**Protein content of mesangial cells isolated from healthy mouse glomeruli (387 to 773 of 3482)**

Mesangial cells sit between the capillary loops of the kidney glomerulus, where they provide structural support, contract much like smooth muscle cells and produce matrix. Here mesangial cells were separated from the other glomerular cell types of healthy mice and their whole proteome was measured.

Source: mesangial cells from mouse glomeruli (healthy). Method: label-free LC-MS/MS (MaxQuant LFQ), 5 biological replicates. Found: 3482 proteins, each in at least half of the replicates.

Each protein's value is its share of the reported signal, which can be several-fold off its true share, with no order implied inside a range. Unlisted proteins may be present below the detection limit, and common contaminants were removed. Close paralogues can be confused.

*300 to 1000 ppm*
gene name,protein id,description
Abat,P61922,"4-aminobutyrate aminotransferase, mitochondrial"
Abcb1a,P21447,ATP-dependent translocase ABCB1
Ak3,Q9WTP7,"GTP:AMP phosphotransferase AK3, mitochondrial"
Anxa11,P97384,Annexin A11
Arhgef17,Q80U35,Rho guanine nucleotide exchange factor 17
Arrb1,Q8BWG8,Beta-arrestin-1
Atp2b1,G5E829,Plasma membrane calcium-transporting ATPase 1
Cand1,Q6ZQ38,Cullin-associated NEDD8-dissociated protein 1
Cct3,P80318,T-complex protein 1 subunit gamma
Copa,Q8CIE6,Coatomer subunit alpha
Ddost,O54734,Dolichyl-diphosphooligosaccharide--protein glycosyltransferase 48 kDa subunit
Ddx17,Q501J6,Probable ATP-dependent RNA helicase DDX17
Dstn,Q9R0P5,Destrin
Echs1,Q8BH95,"Enoyl-CoA hydratase, mitochondrial"
Eef1d,P57776,Elongation factor 1-delta
Eftud2,O08810,116 kDa U5 small nuclear ribonucleoprotein component
Eif5a/Eif5a2,P63242,Eukaryotic translation initiation factor 5A-1
Esyt2,Q3TZZ7,Extended synaptotagmin-2
Etfdh,Q921G7,"Electron transfer flavoprotein-ubiquinone oxidoreductase, mitochondrial"
Flot1,O08917,Flotillin-1
Fmnl3,Q6ZPF4,Formin-like protein 3
Fus,P56959,RNA-binding protein FUS
Gatd3,Q9D172,"Glutamine amidotransferase-like class 1 domain-containing protein 3, mitochondrial"
Glg1,Q61543,Golgi apparatus protein 1
Gna11,P21278,Guanine nucleotide-binding protein subunit alpha-11
Hadh,Q61425,"Hydroxyacyl-coenzyme A dehydrogenase, mitochondrial"
Hnrnpc,Q9Z204,Heterogeneous nuclear ribonucleoproteins C1/C2
Hspa1a,Q61696,Heat shock 70 kDa protein 1A
Hspa4,Q61316,Heat shock 70 kDa protein 4
Ighm,P01872,Immunoglobulin heavy constant mu
Isyna1,Q9JHU9,Inositol-3-phosphate synthase 1
Itga4,Q00651,Integrin alpha-4
Ivd,Q9JHI5,"Isovaleryl-CoA dehydrogenase, mitochondrial"
Kpnb1,P70168,Importin subunit beta-1
Mcam,Q8R2Y2,Cell surface glycoprotein MUC18
Myof,Q69ZN7,Myoferlin
Nucb1,Q02819,Nucleobindin-1
Oat,P29758,"Ornithine aminotransferase, mitochondrial"
Pabpc1,P29341,Polyadenylate-binding protein 1
Pdcd6ip,Q9WU78,Programmed cell death 6-interacting protein
Prdx2,Q61171,Peroxiredoxin-2
Rab10,P61027,Ras-related protein Rab-10
Rab5c,P35278,Ras-related protein Rab-5C
Rdx,P26043,Radixin
Rpl11,Q9CXW4,Large ribosomal subunit protein uL5
Rpl13a,P19253,Large ribosomal subunit protein uL13
Rpl15,Q9CZM2,Large ribosomal subunit protein eL15
Rpl18a,P62717,Large ribosomal subunit protein eL20
Rps13,P62301,Small ribosomal subunit protein uS15
Rps20,P60867,Small ribosomal subunit protein uS10
Rps5,P97461,Small ribosomal subunit protein uS7
Rtcb,Q99LF4,RNA-splicing ligase RtcB homolog
Rtn4,Q99P72,Reticulon-4
Serpinb6,Q60854,Serpin B6
Set,Q9EQU5,Protein SET
Slc25a12,Q8BH59,"Electrogenic aspartate/glutamate antiporter SLC25A12, mitochondrial"
Snd1,Q78PY7,Staphylococcal nuclease domain-containing protein 1
Sntb1,Q99L88,Beta-1-syntrophin
Sorbs3,Q9R1Z8,Vinexin
Txn,P10639,Thioredoxin

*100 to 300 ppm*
symbol,protein id,description
Abr,Q5SSL4,Active breakpoint cluster region-related protein
Acad9,Q8JZN5,"Complex I assembly factor ACAD9, mitochondrial"
Acads,Q07417,"Short-chain specific acyl-CoA dehydrogenase, mitochondrial"
Acadsb,Q9DBL1,"Short/branched chain specific acyl-CoA dehydrogenase, mitochondrial"
Acin1,Q9JIX8,Apoptotic chromatin condensation inducer in the nucleus
Acot9/Acot10,Q9R0X4,"Acyl-coenzyme A thioesterase 9, mitochondrial"
Acp6,Q8BP40,Lysophosphatidic acid phosphatase type 6
Actbl2,Q8BFZ3,Beta-actin-like protein 2
Actr1a,P61164,Alpha-centractin
Add1,Q9QYC0,Alpha-adducin
Adh5,P28474,Alcohol dehydrogenase class-3
Adk,P55264,Adenosine kinase
Afap1l2,Q5DTU0,Actin filament-associated protein 1-like 2
Aifm1,Q9Z0X1,"Apoptosis-inducing factor 1, mitochondrial"
Akap12,Q9WTQ5,A-kinase anchor protein 12
Akr1a1,Q9JII6,Aldo-keto reductase family 1 member A1
Alad,P10518,Delta-aminolevulinic acid dehydratase
Alb,P07724,Albumin
Aldh4a1,Q8CHT0,"Delta-1-pyrroline-5-carboxylate dehydrogenase, mitochondrial"
Aldh9a1,Q9JLJ2,4-trimethylaminobutyraldehyde dehydrogenase
Alyref/Alyref2,O08583,THO complex subunit 4
Ano6,Q6P9J9,Anoctamin-6
Api5,O35841,Apoptosis inhibitor 5
Apmap,Q9D7N9,Adipocyte plasma membrane-associated protein
Appl1,Q8K3H0,DCC-interacting protein 13-alpha
Arcn1,Q5XJY5,Coatomer subunit delta
Arl8a,Q8VEH3,ADP-ribosylation factor-like protein 8A
Arpc5,Q9CPW4,Actin-related protein 2/3 complex subunit 5
Atl3,Q91YH5,Atlastin-3
Atp11c,Q9QZW0,Phospholipid-transporting ATPase 11C
Atp1b1,P14094,Sodium/potassium-transporting ATPase subunit beta-1
Atp2a3,Q64518,Sarcoplasmic/endoplasmic reticulum calcium ATPase 3
Atp5pb,Q9CQQ7,"ATP synthase peripheral stalk subunit b, mitochondrial"
Atp5pd,Q9DCX2,"ATP synthase peripheral stalk subunit d, mitochondrial"
C4b,P01029,Complement C4-B
Calu,O35887,Calumenin
Camk2g,Q923T9,Calcium/calmodulin-dependent protein kinase type II subunit gamma
Capg,P24452,Macrophage-capping protein
Capns1,O88456,Calpain small subunit 1
Capza1,P47753,F-actin-capping protein subunit alpha-1
Cat,P24270,Catalase
Cbr1,P48758,Carbonyl reductase [NADPH] 1
Cbx3,P23198,Chromobox protein homolog 3
Cbx5,Q61686,Chromobox protein homolog 5
Cct2,P80314,T-complex protein 1 subunit beta
Cct4,P80315,T-complex protein 1 subunit delta
Cct5,P80316,T-complex protein 1 subunit epsilon
Cct6a,P80317,T-complex protein 1 subunit zeta
Cct7,P80313,T-complex protein 1 subunit eta
Cct8,P42932,T-complex protein 1 subunit theta
Cd34,Q64314,Hematopoietic progenitor cell antigen CD34
Cdc42bpb,Q7TT50,Serine/threonine-protein kinase MRCK beta
Chchd3,Q9CRB9,MICOS complex subunit Mic19
Chd4,Q6PDQ2,Chromodomain-helicase-DNA-binding protein 4
Chp1,P61022,Calcineurin B homologous protein 1
Ckb,Q04447,Creatine kinase B-type
Clic1,Q9Z1Q5,Chloride intracellular channel protein 1
Cnn2,Q08093,Calponin-2
Cnn3,Q9DAW9,Calponin-3
Col4a5,F7CK55,
Copb1,Q9JIF7,Coatomer subunit beta
Copb2,O55029,Coatomer subunit beta'
Copg1,Q9QZE5,Coatomer subunit gamma-1
Cox4i1,P19783,"Cytochrome c oxidase subunit 4 isoform 1, mitochondrial"
Cpne2,P59108,Copine-2
Cpt1a,P97742,"Carnitine O-palmitoyltransferase 1, liver isoform"
Ctbp1,O88712,C-terminal-binding protein 1
Ctnna1,P26231,Catenin alpha-1
Ctnnd1,P30999,Catenin delta-1
Cyb5a,P56395,Cytochrome b5
Cyb5b,Q9CQX2,Cytochrome b5 type B
Cyc1,Q9D0M3,"Cytochrome c1, heme protein, mitochondrial"
Cyp20a1,Q8BKE6,Cytochrome P450 20A1
Dars1,Q922B2,"Aspartate--tRNA ligase, cytoplasmic"
Dbt,P53395,"Lipoamide acyltransferase component of branched-chain alpha-keto acid dehydrogenase complex, mitochondrial"
Dctn1,O08788,Dynactin subunit 1
Dctn2,Q99KJ8,Dynactin subunit 2
Ddb1,Q3U1J4,DNA damage-binding protein 1
Ddx21,Q9JIK5,Nucleolar RNA helicase 2
Ddx46,Q569Z5,Probable ATP-dependent RNA helicase DDX46
Ddx6,P54823,Probable ATP-dependent RNA helicase DDX6
Decr1,Q9CQ62,"2,4-dienoyl-CoA reductase [(3E)-enoyl-CoA-producing], mitochondrial"
Dek,Q7TNV0,Protein DEK
Dhx15,O35286,ATP-dependent RNA helicase DHX15
Dkc1,Q9ESX5,H/ACA ribonucleoprotein complex subunit DKC1
Dnpep,Q9Z2W0,Aspartyl aminopeptidase
Dock6,Q8VDR9,Dedicator of cytokinesis protein 6
Dock7,Q8R1A4,Dedicator of cytokinesis protein 7
Dpp4,P28843,Dipeptidyl peptidase 4
Dpysl3,E9PWE8,Dihydropyrimidinase-like 3
Eci1,P42125,"Enoyl-CoA delta isomerase 1, mitochondrial"
Eea1,Q8BL66,Early endosome antigen 1
Eef1b,O70251,Elongation factor 1-beta
Efhd2,Q9D8Y0,EF-hand domain-containing protein D2
Ehd1,Q9WVK4,EH domain-containing protein 1
Ehd2,Q8BH64,EH domain-containing protein 2
Eif2s1,Q6ZWX6,Eukaryotic translation initiation factor 2 subunit 1
Eif2s3x,Q9Z0N1,"Eukaryotic translation initiation factor 2 subunit 3, X-linked"
Eif3b,Q8JZQ9,Eukaryotic translation initiation factor 3 subunit B
Eif3c,Q8R1B4,Eukaryotic translation initiation factor 3 subunit C
Eif3l,Q8QZY1,Eukaryotic translation initiation factor 3 subunit L
Eif4a2,P10630,Eukaryotic initiation factor 4A-II
Elavl1,P70372,ELAV-like protein 1
Eng,Q63961,Endoglin
Enpep,P16406,Glutamyl aminopeptidase
Eprs1,Q8CGC7,Bifunctional glutamate/proline--tRNA ligase
Erp44,Q9D1Q6,Endoplasmic reticulum resident protein 44
FAM120A,Q6A0A9,Constitutive coactivator of PPAR-gamma-like protein 1
Fbl,P35550,rRNA 2'-O-methyltransferase fibrillarin
Fblim1,Q71FD7,Filamin-binding LIM protein 1
Fhod1,Q6P9Q4,FH1/FH2 domain-containing protein 1
Fkbp1a,P26883,Peptidyl-prolyl cis-trans isomerase FKBP1A
Flii,Q9JJ28,Protein flightless-1 homolog
Flot2,Q60634,Flotillin-2
Fmo5,P97872,Flavin-containing monooxygenase 5
Fth1,P09528,Ferritin heavy chain
Gcn1,E9PVA8,Stalled ribosome sensor GCN1
Gdi1,P50396,Rab GDP dissociation inhibitor alpha
Glod4,Q9CPV4,Glyoxalase domain-containing protein 4
Gnas,P63094,Guanine nucleotide-binding protein G(s) subunit alpha isoforms short
Got1,P05201,"Aspartate aminotransferase, cytoplasmic"
Gpd2,Q64521,"Glycerol-3-phosphate dehydrogenase, mitochondrial"
Gsr,P47791,"Glutathione reductase, mitochondrial"
Gsta4,P24472,Glutathione S-transferase A4
Gucy1a2,F8VQK3,Guanylate cyclase soluble subunit alpha-2
H2bc12/H2bc7/Hist1h2bp/…,Q8CGP1,Histone H2B type 1-K
Hbb-b1,P02088,Hemoglobin subunit beta-1
Hcfc1,Q61191,Host cell factor 1
Hdgf,P51859,Hepatoma-derived growth factor
Hdgfl3,Q9JMG7,Hepatoma-derived growth factor-related protein 3
Hmga1,P17095,High mobility group protein HMG-I/HMG-Y
Hmgb2,P30681,High mobility group protein B2
Hnrnpab,Q99020,Heterogeneous nuclear ribonucleoprotein A/B
Hnrnpul1,Q8VDM6,Heterogeneous nuclear ribonucleoprotein U-like protein 1
Hsd17b10,O08756,3-hydroxyacyl-CoA dehydrogenase type-2
Hsd17b4,P51660,Peroxisomal multifunctional enzyme type 2
Iars2,Q8BIJ6,"Isoleucine--tRNA ligase, mitochondrial"
Idh3a,Q9D6R2,"Isocitrate dehydrogenase [NAD] subunit alpha, mitochondrial"
Idh3b,Q91VA7,Isocitrate dehydrogenase
Ifitm3,Q9CQW9,Interferon-induced transmembrane protein 3
Ilf2,Q9CXY6,Interleukin enhancer-binding factor 2
Ilf3,Q9Z1X4,Interleukin enhancer-binding factor 3
Kank2,Q8BX02,KN motif and ankyrin repeat domain-containing protein 2
Kars1,Q99MN1,Lysine--tRNA ligase
Khsrp,Q3U0V1,Far upstream element-binding protein 2
Kif5b,Q61768,Kinesin-1 heavy chain
Ktn1,A0A087WQQ5,Kinectin 1
Lama2,Q60675,Laminin subunit alpha-2
Lbr,Q3U9G9,Delta(14)-sterol reductase LBR
Letm1,Q9Z2I0,Mitochondrial proton/calcium exchanger protein
Lgals1,P16045,Galectin-1
Lgals9,O08573,Galectin-9
Lman1,Q9D0F3,Protein ERGIC-53
Lonp1,Q8CGK3,"Lon protease homolog, mitochondrial"
Lrpprc,Q6PB66,"Leucine-rich PPR motif-containing protein, mitochondrial"
Lta4h,P24527,Leukotriene A-4 hydrolase
Luc7l2,Q7TNC4,Putative RNA-binding protein Luc7-like 2
Luzp1,Q8R4U7,Leucine zipper protein 1
Man2a1,P27046,Alpha-mannosidase 2
Map4,P27546,Microtubule-associated protein 4
Mapk1,P63085,Mitogen-activated protein kinase 1
Mapt,A2A5Y6,Microtubule-associated protein
Marcks,P26645,Myristoylated alanine-rich C-kinase substrate
Matr3,Q8K310,Matrin-3
Mfge8,P21956,Lactadherin
Mrc1,Q61830,Macrophage mannose receptor 1
Mtch2,Q791V5,Mitochondrial carrier homolog 2
Mtco2,P00405,Cytochrome c oxidase subunit 2
Mtdh,Q80WJ7,Protein LYRIC
Mvp,E9Q3X0,Major vault protein
Mybbp1a,Q7TPV4,Myb-binding protein 1A
Nampt,Q99KQ4,Nicotinamide phosphoribosyltransferase
Napa,Q9DB05,Alpha-soluble NSF attachment protein
Ndufa10,Q99LC3,"NADH dehydrogenase [ubiquinone] 1 alpha subcomplex subunit 10, mitochondrial"
Ndufa8,Q9DCJ5,NADH dehydrogenase [ubiquinone] 1 alpha subcomplex subunit 8
Ndufb10,Q9DCS9,NADH dehydrogenase [ubiquinone] 1 beta subcomplex subunit 10
Ndufs2,Q91WD5,"NADH dehydrogenase [ubiquinone] iron-sulfur protein 2, mitochondrial"
Ndufv1,Q91YT0,"NADH dehydrogenase [ubiquinone] flavoprotein 1, mitochondrial"
Nedd4,P46935,E3 ubiquitin-protein ligase NEDD4
Nherf1,P70441,Na(+)/H(+) exchange regulatory cofactor NHE-RF1
Niban2,Q8R1F1,Protein Niban 2
Nop56,Q9D6Z1,Nucleolar protein 56
Nop58,Q6DFW4,Nucleolar protein 58
Nostrin,Q6WKZ7,Nostrin
Nsf,P46460,Vesicle-fusing ATPase
Opa1,P58281,"Dynamin-like GTPase OPA1, mitochondrial"
Oxct1,Q9D0K2,"Succinyl-CoA:3-ketoacid coenzyme A transferase 1, mitochondrial"
Pa2g4,P50580,Proliferation-associated protein 2G4
Pacsin2,Q9WVE8,Protein kinase C and casein kinase substrate in neurons protein 2
Pafah1b1,P63005,Platelet-activating factor acetylhydrolase IB subunit beta
Park7,Q99LX0,Parkinson disease protein 7 homolog
Pc,Q05920,"Pyruvate carboxylase, mitochondrial"
Pck2,Q8BH04,"Phosphoenolpyruvate carboxykinase [GTP], mitochondrial"
Pdlim5,Q8CI51,PDZ and LIM domain protein 5
Pds5b,Q4VA53,Sister chromatid cohesion protein PDS5 homolog B
Pebp1,P70296,Phosphatidylethanolamine-binding protein 1
Pgd,Q9DCD0,"6-phosphogluconate dehydrogenase, decarboxylating"
Phb1,P67778,Prohibitin 1
Picalm,Q7M6Y3,Phosphatidylinositol-binding clathrin assembly protein
Pip4k2a,O70172,Phosphatidylinositol 5-phosphate 4-kinase type-2 alpha
Plcb3,P51432,"1-phosphatidylinositol 4,5-bisphosphate phosphodiesterase beta-3"
Plcl1,Q3USB7,Inactive phospholipase C-like protein 1
Plscr1,Q9JJ00,Phospholipid scramblase 1
Plxnb2,B2RXS4,Plexin-B2
Pnkp,G5E8N7,Bifunctional polynucleotide phosphatase/kinase
Ppfibp1,Q8C8U0,Liprin-beta-1
Ppp1cb,P62141,Serine/threonine-protein phosphatase PP1-beta catalytic subunit
Ppp1r9b,Q6R891,Neurabin-2
Prdx3,P20108,"Thioredoxin-dependent peroxide reductase, mitochondrial"
Prdx4,O08807,Peroxiredoxin-4
Prdx5,P99029,"Peroxiredoxin-5, mitochondrial"
Prkacb,P68181,cAMP-dependent protein kinase catalytic subunit beta
Prkca,P20444,Protein kinase C alpha type
Prkcsh,O08795,Glucosidase 2 subunit beta
Prkg1,P0C605,cGMP-dependent protein kinase 1
Prpf19,Q99KP6,Pre-mRNA-processing factor 19
Prph,P15331,Peripherin
Psip1,Q99JF8,PC4 and SFRS1-interacting protein
Psma1,Q9R1P4,Proteasome subunit alpha type-1
Psma5,Q9Z2U1,Proteasome subunit alpha type-5
Psma6,Q9QUM9,Proteasome subunit alpha type-6
Psmb1,O09061,Proteasome subunit beta type-1
Psmc1,P62192,26S proteasome regulatory subunit 4
Psmc2,P46471,26S proteasome regulatory subunit 7
Psmd1,Q3TXS7,26S proteasome non-ATPase regulatory subunit 1
Psmd11,Q8BG32,26S proteasome non-ATPase regulatory subunit 11
Psmd2,Q8VDM4,26S proteasome non-ATPase regulatory subunit 2
Psmd3,P14685,26S proteasome non-ATPase regulatory subunit 3
Psme1,P97371,Proteasome activator complex subunit 1
Ptgs1,P22437,Prostaglandin G/H synthase 1
Ptk2,P34152,Focal adhesion kinase 1
Ptma,P26350,Prothymosin alpha
Purb,O35295,Transcriptional regulator protein Pur-beta
Pxn,Q8VI36,Paxillin
Rab1b,Q9D1G1,Ras-related protein Rab-1B
Rab2a,P53994,Ras-related protein Rab-2A
Raly,Q64012,RNA-binding protein Raly
Ranbp2,Q9ERU9,E3 SUMO-protein ligase RanBP2
Raph1,F2Z3U3,Ras association (RalGDS/AF-6) and pleckstrin homology domains 1
Rbbp4,Q60972,Histone-binding protein RBBP4
Rbmxl1,Q91VM5,"RNA binding motif protein, X-linked-like-1"
Rhog,P84096,Rho-related GTP-binding protein RhoG
Rnh1,Q91VI7,Ribonuclease inhibitor
Rock1,P70335,Rho-associated protein kinase 1
Rpl10/Rpl10l,Q6ZWV3,Large ribosomal subunit protein uL16
Rpl14,Q9CR57,Large ribosomal subunit protein eL14
Rpl21,O09167,Large ribosomal subunit protein eL21
Rpl22,P67984,Large ribosomal subunit protein eL22
Rpl23,P62830,Large ribosomal subunit protein uL14
Rpl26,P61255,Large ribosomal subunit protein uL24
Rpl27a,P14115,Large ribosomal subunit protein uL15
Rpl28,P41105,Large ribosomal subunit protein eL28
Rpl30,P62889,Large ribosomal subunit protein eL30
Rpl31,P62900,Large ribosomal subunit protein eL31
Rpl32,P62911,Large ribosomal subunit protein eL32
Rpl35,Q6ZWV7,Large ribosomal subunit protein uL29
Rpl35a,O55142,Large ribosomal subunit protein eL33
Rpl36,P47964,Large ribosomal subunit protein eL36
Rps15a,P62245,Small ribosomal subunit protein uS8
Rps17,P63276,Small ribosomal subunit protein eS17
Rps19,Q9CZX8,Small ribosomal subunit protein eS19
Rps23,P62267,Small ribosomal subunit protein uS12
Rps25,P62852,Small ribosomal subunit protein eS25
Rps6,P62754,Small ribosomal subunit protein eS6
Rps7,P62082,Small ribosomal subunit protein eS7
Rpsa,P14206,Small ribosomal subunit protein uS2
Rtn3,Q9ES97,Reticulon-3
Ruvbl1,P60122,RuvB-like 1
Ruvbl2,Q9WTM5,RuvB-like 2
Sacm1l,Q9EP69,Phosphatidylinositol-3-phosphatase SAC1
Safb,D3YXK2,Scaffold attachment factor B1
Samm50,Q8BGH2,Sorting and assembly machinery component 50 homolog
Scarb2,O35114,Lysosome membrane protein 2
Sdhb,Q9CQA3,"Succinate dehydrogenase [ubiquinone] iron-sulfur subunit, mitochondrial"
Sec61a1,P61620,Protein transport protein Sec61 subunit alpha isoform 1
Selenbp1/Selenbp2,P17563,Methanethiol oxidase
Sf3a1,Q8K4Z5,Splicing factor 3A subunit 1
Sf3b1,Q99NB9,Splicing factor 3B subunit 1
Sf3b2,Q3UJB0,Splicing factor 3B subunit 2
Sf3b3,Q921M3,Splicing factor 3B subunit 3
Sfxn3,Q91V61,Sideroflexin-3
Slc25a11,Q9CR62,Mitochondrial 2-oxoglutarate/malate carrier protein
Smarca5,Q91ZW3,SWI/SNF-related matrix-associated actin-dependent regulator of chromatin subfamily A member 5
Snrnp70,Q62376,U1 small nuclear ribonucleoprotein 70 kDa
Snrpd1,P62315,Small nuclear ribonucleoprotein Sm D1
Snrpd2,P62317,Small nuclear ribonucleoprotein Sm D2
Snrpd3,P62320,Small nuclear ribonucleoprotein Sm D3
Sod2,P09671,"Superoxide dismutase [Mn], mitochondrial"
Sp100,O35892,Nuclear autoantigen Sp-100
Sqor,Q9R112,"Sulfide:quinone oxidoreductase, mitochondrial"
Srrt,Q99MR6,Serrate RNA effector molecule homolog
Srsf2,Q62093,Serine/arginine-rich splicing factor 2
Srsf7,Q8BL97,Serine/arginine-rich splicing factor 7
Stt3a,P46978,Dolichyl-diphosphooligosaccharide--protein glycosyltransferase subunit STT3A
Suclg1,Q9WUM5,"Succinate--CoA ligase [ADP/GDP-forming] subunit alpha, mitochondrial"
Sun1,Q9D666,SUN domain-containing protein 1
Susd2,Q9DBX3,Sushi domain-containing protein 2
Syncrip,Q7TMK9,Heterogeneous nuclear ribonucleoprotein Q
Syne1,Q6ZWR6,Nesprin-1
Syne2,Q6ZWQ0,Nesprin-2
Tcp1,P11983,T-complex protein 1 subunit alpha
Tes,P47226,Testin
Thrap3,Q569Z6,Thyroid hormone receptor-associated protein 3
Tmed10,Q9D1D4,Transmembrane emp24 domain-containing protein 10
Tmem43,Q9DBS1,Transmembrane protein 43
Tnks1bp1,P58871,182 kDa tankyrase-1-binding protein
Top1,Q04750,DNA topoisomerase 1
Tor1aip1,Q921T2,Torsin-1A-interacting protein 1
Trim28,Q62318,Transcription intermediary factor 1-beta
Trip6,Q9Z1Y4,Thyroid receptor-interacting protein 6
Tspan9,Q8BJU2,Tetraspanin-9
Tuba1b,P05213,Tubulin alpha-1B chain
Twf1,Q91YR1,Twinfilin-1
Txndc5,Q91W90,Thioredoxin domain-containing protein 5
U2af2,P26369,Splicing factor U2AF 65 kDa subunit
Uba2,Q9Z1F9,SUMO-activating enzyme subunit 2
Ube2n,P61089,Ubiquitin-conjugating enzyme E2 N
Ubtf,P25976,Nucleolar transcription factor 1
Upf1,Q9EPU0,Regulator of nonsense transcripts 1
Uqcrfs1,Q9CR68,"Cytochrome b-c1 complex subunit Rieske, mitochondrial"
Usp5,P56399,Ubiquitin carboxyl-terminal hydrolase 5
Vamp3,P63024,Vesicle-associated membrane protein 3
Vwa5a,Q99KC8,von Willebrand factor A domain-containing protein 5A
Vwa8,Q8CC88,von Willebrand factor A domain-containing protein 8
Xpo1,Q6P5F9,Exportin-1
Ybx1,P62960,Y-box-binding protein 1
Znf22,Q9ERU3,Zinc finger protein 22